Title: Sema3b, Protein Sema3b, Rattus norvegicus [D3ZHJ3]

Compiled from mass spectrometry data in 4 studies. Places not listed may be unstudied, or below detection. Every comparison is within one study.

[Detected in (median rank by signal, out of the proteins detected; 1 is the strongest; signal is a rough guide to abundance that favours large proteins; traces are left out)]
  heart [#3900 of 6500 (2 studies, 3400 to 4400)]
  cultured neuronal cells [#4000 of 6300 (1 study)]

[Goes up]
  1 day of differentiation vs undifferentiated myoblasts — membrane-enriched fraction of rat L6 myoblast cell line differentiated into myotubes — 1.3× (n=3)
  3 days of differentiation vs undifferentiated myoblasts — membrane-enriched fraction of rat L6 myoblast cell line differentiated into myotubes — 2.2× (n=3)
  7-day myotubes vs undifferentiated myoblasts — membrane-enriched fraction of rat L6 myoblast cell line differentiated into myotubes — 2.8× (n=3)